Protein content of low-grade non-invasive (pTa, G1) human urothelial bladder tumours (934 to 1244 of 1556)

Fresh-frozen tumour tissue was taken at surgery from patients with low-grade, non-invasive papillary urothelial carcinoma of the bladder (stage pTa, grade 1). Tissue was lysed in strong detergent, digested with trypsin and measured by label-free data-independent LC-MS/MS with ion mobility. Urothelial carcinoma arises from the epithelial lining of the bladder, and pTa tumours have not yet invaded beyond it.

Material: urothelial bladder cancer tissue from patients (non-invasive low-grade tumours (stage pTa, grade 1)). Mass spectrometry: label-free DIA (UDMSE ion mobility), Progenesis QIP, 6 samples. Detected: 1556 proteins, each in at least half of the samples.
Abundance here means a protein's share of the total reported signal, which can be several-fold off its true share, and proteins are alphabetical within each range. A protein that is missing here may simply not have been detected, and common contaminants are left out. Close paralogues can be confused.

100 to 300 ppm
- S-adenosylhomocysteine hydrolase-like protein 1 (AHCYL1/AHCYL2)
- Acylamino-acid-releasing enzyme (APEH)
- Complement component C8 gamma chain (C8G)
- Coilin (COIL)
- Cytochrome c oxidase subunit 6C (COX6C)
- Exportin-2 (CSE1L)
- N(G),N(G)-dimethylarginine dimethylaminohydrolase 1 (DDAH1)
- Diacylglycerol kinase zeta (DGKZ)
- EF-hand domain-containing protein D2 (EFHD2)
- RNA-binding protein EWS (EWSR1)
- Coagulation factor X (F10)
- RNA-binding protein FUS (FUS)
- Glutamate--cysteine ligase catalytic subunit (GCLC)
- Guanine nucleotide-binding protein subunit alpha-12 (GNA12)
- Hemoglobin subunit gamma-1 (HBG1/HBG2)
- High mobility group protein B1 (HMGB1)
- Very-long-chain 3-oxoacyl-CoA reductase (HSD17B12)
- Kynureninase (KYNU)
- Lipopolysaccharide-binding protein (LBP)
- Galectin-3 (LGALS3)
- Leucine-rich repeat and coiled-coil domain-containing protein 1 (LRRCC1)
- Membrane-bound acylglycerophosphatidylinositol O-acyltransferase MBOAT7 (MBOAT7)
- Methylcrotonoyl-CoA carboxylase beta chain, mitochondrial (MCCC2)
- Monofunctional C1-tetrahydrofolate synthase, mitochondrial (MTHFD1L)
- Asparagine--tRNA ligase, cytoplasmic (NARS1)
- Nucleoside diphosphate kinase A (NME1)
- Nucleoredoxin (NXN)
- Poly [ADP-ribose] polymerase 1 (PARP1)
- Membrane-associated progesterone receptor component 2 (PGRMC2)
- Purine nucleoside phosphorylase (PNP)
- Serine/threonine-protein phosphatase PP1-alpha catalytic subunit (PPP1CA)
- Proline-rich protein 23C (PRR23C)
- Proteasome subunit alpha type-4 (PSMA4)
- Pyrin and HIN domain-containing protein 1 (PYHIN1)
- Glutamine--tRNA ligase (QARS1)
- Ras-related protein Rab-43 (RAB43)
- Large ribosomal subunit protein eL19 (RPL19)
- Large ribosomal subunit protein uL29 (RPL35)
- Radical S-adenosyl methionine domain-containing protein 1, mitochondrial (RSAD1)
- RNA-splicing ligase RtcB homolog (RTCB)
- Spliceosome associated factor 3, U4/U6 recycling protein (SART3)
- Secernin-1 (SCRN1)
- Small nuclear ribonucleoprotein Sm D3 (SNRPD3)
- Sulfide:quinone oxidoreductase, mitochondrial (SQOR)
- Serine/arginine-rich splicing factor 4 (SRSF4)
- Succinate--CoA ligase [ADP/GDP-forming] subunit alpha, mitochondrial (SUCLG1)
- TBC1 domain family member 5 (TBC1D5)
- Thrombospondin-2 (THBS2)
- Tubby-related protein 1 (TULP1)
- NEDD8-conjugating enzyme Ubc12 (UBE2M)
- Non-selective voltage-gated ion channel VDAC3 (VDAC3)
- von Willebrand factor A domain-containing protein 1 (VWA1)
- von Willebrand factor A domain-containing protein 3B (VWA3B)

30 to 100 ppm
- ATP-binding cassette sub-family D member 3 (ABCD3)
- 3-ketoacyl-CoA thiolase, peroxisomal (ACAA1)
- Medium-chain specific acyl-CoA dehydrogenase, mitochondrial (ACADM)
- Acetyl-CoA acetyltransferase, cytosolic (ACAT2)
- Actin, cytoplasmic 1 (ACTB)
- Alpha-centractin (ACTR1A/ACTR1B)
- Actin-related protein 3B (ACTR3B/ACTR3C)
- Proteasomal ubiquitin receptor ADRM1 (ADRM1)
- Glycogen debranching enzyme (AGL)
- Alpha-2-HS-glycoprotein (AHSG)
- Aldo-keto reductase family 1 member B1 (AKR1B1)
- Aldo-keto reductase family 1 member B15 (AKR1B15)
- Aldo-keto reductase family 1 member C2 (AKR1C2)
- Aflatoxin B1 aldehyde reductase member 2 (AKR7A2)
- CD166 antigen (ALCAM)
- Methylmalonate-semialdehyde/malonate-semialdehyde dehydrogenase [acylating], mitochondrial (ALDH6A1)
- Alpha-aminoadipic semialdehyde dehydrogenase (ALDH7A1)
- Polyunsaturated fatty acid 5-lipoxygenase (ALOX5)
- THO complex subunit 4 (ALYREF)
- Putative ankyrin repeat domain-containing protein 19 (ANKRD19P)
- Ankyrin repeat domain-containing protein 30B (ANKRD30B)
- Putative annexin A2-like protein (ANXA2P2)
- DNA dC->dU-editing enzyme APOBEC-3C (APOBEC3C)
- ADP-ribosylation factor 6 (ARF6)
- Rho GTPase-activating protein 40 (ARHGAP40)
- Asporin (ASPN)
- ATP synthase F(1) complex subunit delta, mitochondrial (ATP5F1D)
- B-cell receptor-associated protein 31 (BCAP31)
- D-beta-hydroxybutyrate dehydrogenase, mitochondrial (BDH1)
- Dehydrogenase/reductase SDR family member 6 (BDH2)
- Biliverdin reductase A (BLVRA)
- Flavin reductase (NADPH) (BLVRB)
- Transcription factor BTF3 (BTF3)
- Complement C1r subcomponent (C1R)
- Complement C4-B (C4B)
- Voltage-dependent calcium channel subunit alpha-2/delta-3 (CACNA2D3)
- Voltage-dependent L-type calcium channel subunit beta-1 (CACNB1)
- Calumenin (CALU)
- Calcium/calmodulin-dependent protein kinase type II subunit delta (CAMK2D)
- Calpain-2 catalytic subunit (CAPN2)
- Coiled-coil domain-containing protein 180 (CCDC180)
- Girdin (CCDC88A)
- CD59 glycoprotein (CD59)
- CD9 antigen (CD9)
- Cyclin-dependent kinase-like 5 (CDKL5)
- Cofilin-2 (CFL2)
- Creatine kinase U-type, mitochondrial (CKMT1A)
- Clusterin (CLU)
- Chymase (CMA1)
- Coatomer subunit beta (COPB1)
- Carnitine O-palmitoyltransferase 2, mitochondrial (CPT2)
- Peroxisomal carnitine O-octanoyltransferase (CROT)
- Catenin delta-2 (CTNND2)
- CTP synthase 1 (CTPS1)
- Pre-mRNA-splicing factor CWC25 homolog (CWC25)
- Cytochrome c1, heme protein, mitochondrial (CYC1)
- Cystin-1 (CYS1)
- Spliceosome RNA helicase DDX39B (DDX39B)
- Neutrophil defensin 1 (DEFA1/DEFA3)
- Delta(24)-sterol reductase (DHCR24)
- DnaJ homolog subfamily A member 2 (DNAJA2)
- Dynamin-3 (DNM3)
- Dihydropyrimidine dehydrogenase [NADP(+)] (DPYD)
- Cytoplasmic dynein 1 light intermediate chain 2 (DYNC1LI2)
- Ethylmalonyl-CoA decarboxylase (ECHDC1)
- Eukaryotic translation initiation factor 2 subunit 3B (EIF2S3B)
- Eukaryotic translation initiation factor 4H (EIF4H)
- Neutrophil elastase (ELANE)
- Elastin (ELN)
- Endoplasmic reticulum-Golgi intermediate compartment protein 1 (ERGIC1)
- Erlin-1 (ERLIN1)
- Electron transfer flavoprotein-ubiquinone oxidoreductase, mitochondrial (ETFDH)
- rRNA 2'-O-methyltransferase fibrillarin (FBL)
- Mitochondrial fission 1 protein (FIS1)
- Peptidyl-prolyl cis-trans isomerase FKBP11 (FKBP11)
- Protein farnesyltransferase/geranylgeranyltransferase type-1 subunit alpha (FNTA)
- FERM domain-containing protein 4A (FRMD4A)
- Lysosomal alpha-glucosidase (GAA)
- UDP-glucose 4-epimerase (GALE)
- Glyceraldehyde-3-phosphate dehydrogenase, testis-specific (GAPDHS)
- Transcriptional repressor p66-beta (GATAD2B)
- Glutaredoxin-3 (GLRX3)
- GMP synthase [glutamine-hydrolyzing] (GMPS)
- Guanine nucleotide-binding protein G(o) subunit alpha (GNAO1)
- Guanine nucleotide-binding protein G(s) subunit alpha isoforms XLas (GNAS)
- Guanine nucleotide-binding protein G(t) subunit alpha-2 (GNAT2)
- Guanine nucleotide-binding protein G(t) subunit alpha-3 (GNAT3)
- Guanine nucleotide-binding protein G(I)/G(S)/G(T) subunit beta-2 (GNB2)
- Golgi reassembly-stacking protein 2 (GORASP2)
- Aspartate aminotransferase, cytoplasmic (GOT1)
- Glutathione peroxidase 1 (GPX1)
- Glutathione peroxidase 2 (GPX2)
- Glyoxylate reductase/hydroxypyruvate reductase (GRHPR)
- Glutamate receptor-interacting protein 1 (GRIP1)
- Gasdermin-D (GSDMD)
- Glutathione S-transferase Mu 1 (GSTM1)
- Glutathione S-transferase Mu 2 (GSTM2)
- Histone H1.3 (H1-3)
- Histone H2A type 2-B (H2AC21)
- Histone H2A.Z (H2AZ1/H2AZ2)
- Putative histone H2B type 2-C (H2BC20P)
- Very-long-chain (3R)-3-hydroxyacyl-CoA dehydratase 3 (HACD3)
- Protein PBMUCL2 (HCG22)
- HLA class II histocompatibility antigen, DP alpha 1 chain (HLA-DPA1)
- HLA class I histocompatibility antigen, alpha chain E (HLA-E)
- HLA class I histocompatibility antigen, alpha chain G (HLA-G)
- Non-histone chromosomal protein HMG-17 (HMGN2)
- Heterogeneous nuclear ribonucleoprotein A1-like 2 (HNRNPA1L2)
- 17-beta-hydroxysteroid dehydrogenase type 2 (HSD17B2)
- Hydroxysteroid dehydrogenase-like protein 2 (HSDL2)
- Heat shock protein HSP 90-alpha A2 (HSP90AA2P)
- Putative heat shock protein HSP 90-beta-3 (HSP90AB3P)
- Putative heat shock protein HSP 90-beta 4 (HSP90AB4P)
- Heat shock 70 kDa protein 1-like (HSPA1L)
- Heat shock 70 kDa protein 6 (HSPA6)
- Immunoglobulin heavy variable 3-21 (IGHV3-21/IGHV3-11/IGHV3-48/…)
- Immunoglobulin kappa variable 3-15 (IGKV3-15/IGKV3-7/IGKV3D-15/…)
- Isochorismatase domain-containing protein 1 (ISOC1)
- Involucrin (IVL)
- KH domain-containing, RNA-binding, signal transduction-associated protein 1 (KHDRBS1)
- Far upstream element-binding protein 2 (KHSRP)
- Kinesin-like protein KIF3C (KIF3C)
- Krueppel-like factor 1 (KLF1)
- Lysosome-associated membrane glycoprotein 1 (LAMP1)
- LIM and SH3 domain protein 1 (LASP1)
- L-lactate dehydrogenase C chain (LDHC)
- Protein ERGIC-53 (LMAN1)
- Lon protease homolog, mitochondrial (LONP1)
- Protein LRATD2 (LRATD2)
- Low-density lipoprotein receptor-related protein 6 (LRP6)
- Lysozyme C (LYZ)
- Leucine zipper putative tumor suppressor 3 (LZTS3)
- Core histone macro-H2A.2 (MACROH2A2)
- Dual specificity mitogen-activated protein kinase kinase 2 (MAP2K2/MAP2K1)
- Mitogen-activated protein kinase kinase kinase 13 (MAP3K13)
- Methylcrotonoyl-CoA carboxylase subunit alpha, mitochondrial (MCCC1)
- Methionine aminopeptidase 1 (METAP1)
- Mannosyl-oligosaccharide glucosidase (MOGS)
- RNA-binding protein Musashi homolog 2 (MSI2)
- Myb-binding protein 1A (MYBBP1A)
- Myosin light chain 6B (MYL6B)
- Myosin light chain kinase 2, skeletal/cardiac muscle (MYLK2)
- Nicotinamide phosphoribosyltransferase (NAMPT)
- N-acetylneuraminate-9-phosphate synthase (NANS)
- Alpha-soluble NSF attachment protein (NAPA)
- NADH dehydrogenase [ubiquinone] 1 alpha subcomplex subunit 13 (NDUFA13)
- NADH dehydrogenase [ubiquinone] 1 beta subcomplex subunit 10 (NDUFB10)
- Na(+)/H(+) exchange regulatory cofactor NHE-RF1 (NHERF1)
- Puromycin-sensitive aminopeptidase-like protein (NPEPPSL1)
- NSFL1 cofactor p47 (NSFL1C)
- Cytosolic purine 5'-nucleotidase (NT5C2)
- Alpha-1-acid glycoprotein 1 (ORM1)
- Osteoclast-stimulating factor 1 (OSTF1)
- Polyadenylate-binding protein 3 (PABPC3)
- Bifunctional 3'-phosphoadenosine 5'-phosphosulfate synthase 1 (PAPSS1)
- Proliferating cell nuclear antigen (PCNA)
- Programmed cell death protein 4 (PDCD4)
- Probable phosphoglycerate mutase 4 (PGAM4)
- N-acetylmuramoyl-L-alanine amidase (PGLYRP2)
- Polymeric immunoglobulin receptor (PIGR)
- Phospholipase A2, membrane associated (PLA2G2A)
- 1-phosphatidylinositol 4,5-bisphosphate phosphodiesterase delta-3 (PLCD3)
- Protein PML (PML)
- DNA polymerase iota (POLI)
- POTE ankyrin domain family member I (POTEI)
- Serine/threonine-protein phosphatase PP1-gamma catalytic subunit (PPP1CC)
- Prolyl endopeptidase (PREP)
- Ribose-phosphate pyrophosphokinase 1 (PRPS1)
- Peroxiredoxin-like 2A (PRXL2A)
- Proteasome subunit beta type-4 (PSMB4)
- 26S proteasome regulatory subunit 7 (PSMC2)
- 26S proteasome regulatory subunit 6A (PSMC3)
- 26S proteasome non-ATPase regulatory subunit 13 (PSMD13)
- 26S proteasome non-ATPase regulatory subunit 14 (PSMD14)
- 26S proteasome non-ATPase regulatory subunit 2 (PSMD2)
- Proteasome activator complex subunit 2 (PSME2)
- Tyrosine-protein phosphatase non-receptor type 6 (PTPN6)
- Ras-related protein Rab-10 (RAB10)
- Ras-related protein Rab-12 (RAB12)
- Ras-related protein Rab-21 (RAB21)
- Ras-related protein Rab-37 (RAB37)
- Ras-related protein Rab-39B (RAB39B)
- Ras-related protein Rab-3A (RAB3A)
- Ras-related protein Rab-3D (RAB3D)
- Ras-related protein Rab-4A (RAB4A)
- Ras-related protein Rab-5A (RAB5A)
- Ras-related protein Rab-6B (RAB6B)
- Ras-related protein Rab-8A (RAB8A)
- Ras-related protein Rab-8B (RAB8B)
- Ras-related C3 botulinum toxin substrate 1 (RAC1/RAC3)
- Ras-related C3 botulinum toxin substrate 2 (RAC2)
- RNA-binding protein Raly (RALY)
- Ras-GEF domain-containing family member 1B (RASGEF1B)
- Protein RCC2 (RCC2)
- Rho-related GTP-binding protein RhoQ (RHOQ)
- E3 ubiquitin-protein ligase RNF130 (RNF130)
- Aminopeptidase B (RNPEP)
- Large ribosomal subunit protein uL16 (RPL10/RPL10L)
- Large ribosomal subunit protein eL18 (RPL18)
- Large ribosomal subunit protein uL23 (RPL23A)
- Small ribosomal subunit protein uS17 (RPS11)
- Small ribosomal subunit protein eS24 (RPS24)
- Small ribosomal subunit protein eS27 (RPS27/RPS27L)
- Small ribosomal subunit protein eS28 (RPS28)
- Small ribosomal subunit protein uS2 (RPSA)
- Protein S100-A6 (S100A6)
- Serine--tRNA ligase, cytoplasmic (SARS1)
- Lysosome membrane protein 2 (SCARB2)
- Serologically defined colon cancer antigen 8 (SDCCAG8)
- Epimerase family protein SDR39U1 (SDR39U1)
- Protein SEC13 homolog (SEC13)
- Septin-6 (SEPTIN6)
- Septin-8 (SEPTIN8)
- Serpin B8 (SERPINB8)
- Mitochondrial dicarboxylate carrier (SLC25A10)
- Electrogenic aspartate/glutamate antiporter SLC25A13, mitochondrial (SLC25A13)
- Mitochondrial adenyl nucleotide antiporter SLC25A24 (SLC25A24)
- Solute carrier family 25 member 3 (SLC25A3)
- ADP/ATP translocase 4 (SLC25A31)
- Gamma-synuclein (SNCG)
- U2 small nuclear ribonucleoprotein B'' (SNRPB2)
- Sepiapterin reductase (SPR)
- Splicing regulatory glutamine/lysine-rich protein 1 (SREK1)
- SLIT-ROBO Rho GTPase-activating protein 2 (SRGAP2)
- Signal recognition particle 14 kDa protein (SRP14)
- Serine/arginine-rich splicing factor 2 (SRSF2)
- Serine/arginine-rich splicing factor 7 (SRSF7)
- Hsc70-interacting protein (ST13/ST13P5)
- Protein SGT1 homolog (SUGT1)
- Sulfotransferase 2A1 (SULT2A1)
- Surfeit locus protein 4 (SURF4)
- Synaptophysin-like protein 1 (SYPL1)
- Transgelin-3 (TAGLN3)
- Protein THEM6 (THEM6)
- Lamina-associated polypeptide 2, isoform alpha (TMPO)
- Tryptase beta-2 (TPSB2/TPSAB1)
- Transformer-2 protein homolog beta (TRA2B)
- Trafficking protein particle complex subunit 6B (TRAPPC6B)
- Tripartite motif-containing protein 29 (TRIM29)
- tRNA (adenine(58)-N(1))-methyltransferase non-catalytic subunit TRM6 (TRMT6)
- Translocator protein (TSPO)
- TELO2-interacting protein 2 (TTI2)
- Tubulin--tyrosine ligase-like protein 12 (TTLL12)
- Tubulin alpha-8 chain (TUBA8)
- Tubulin beta 8B (TUBB8B)
- UDP-N-acetylhexosamine pyrophosphorylase (UAP1)
- Regulator of nonsense transcripts 2 (UPF2)
- Up-regulator of cell proliferation (URGCP)
- Vesicle-associated membrane protein-associated protein A (VAPA)
- Valine--tRNA ligase (VARS1)
- Vacuolar protein sorting-associated protein 18 homolog (VPS18)
- Vacuolar protein sorting-associated protein 4B (VPS4B)
- Protein KIBRA (WWC1)
- Exportin-1 (XPO1)
- Zinc finger protein 222 (ZNF222)

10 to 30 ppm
- ATP-citrate synthase (ACLY)
- GDP-L-fucose synthase (GFUS)
- Platelet-activating factor acetylhydrolase IB subunit alpha2 (PAFAH1B2)